# Neutral lipids and ceramides in human A549 lung cancer cells whose NRF2 is replaced by a Neh4/5-mutant form

A549 lung adenocarcinoma cells depend on NRF2, which is constitutively active in them because KEAP1 is mutated. Doxycycline (2.5 ng/ml for 48 h) induces an shRNA against endogenous NRF2 in cells that also carry an NRF2 rescue construct with mutated Neh4 and Neh5 domains. This mutant form cannot bind the acetyltransferases CBP/p300, and untreated cells of the same line are the comparison. Contrary to the usual view that NRF2 needs CBP/p300 coactivation and enhanced glutathione production to support growth, this study found that the mutant still sustained NRF2-dependent growth, although CBP/p300 was needed for NRF2-driven glutathione accumulation.

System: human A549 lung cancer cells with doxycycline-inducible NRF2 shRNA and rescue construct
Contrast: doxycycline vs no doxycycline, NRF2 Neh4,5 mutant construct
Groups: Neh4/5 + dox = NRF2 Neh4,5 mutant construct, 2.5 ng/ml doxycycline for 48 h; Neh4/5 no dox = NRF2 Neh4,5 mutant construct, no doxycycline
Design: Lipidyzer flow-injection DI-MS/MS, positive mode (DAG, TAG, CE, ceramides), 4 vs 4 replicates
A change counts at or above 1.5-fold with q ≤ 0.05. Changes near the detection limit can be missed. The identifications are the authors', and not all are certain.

Of 493 compounds compared, 2 were higher and 7 lower in “Neh4/5 + dox” than in “Neh4/5 no dox”.

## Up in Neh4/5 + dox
TG 18:1_37:0: 1.6x; TG 22:6_32:2: 1.5x.

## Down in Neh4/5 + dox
TG 16:0_31:0: 1.8x; TG 16:0_29:0: 1.7x; HexCer 18:1;O2/16:0: 1.6x; HexCer with a 26:1 acyl chain: 1.6x; HexCer with a 26:0 acyl chain: 1.5x; HexCer with a 24:0 acyl chain: 1.5x; TG 16:0_33:0: 1.5x.

Changes are few. Several hexosylceramides, with 16:0, 24:0, 26:0 and 26:1 acyl chains, are lower after doxycycline, as are some saturated odd-chain triacylglycerols.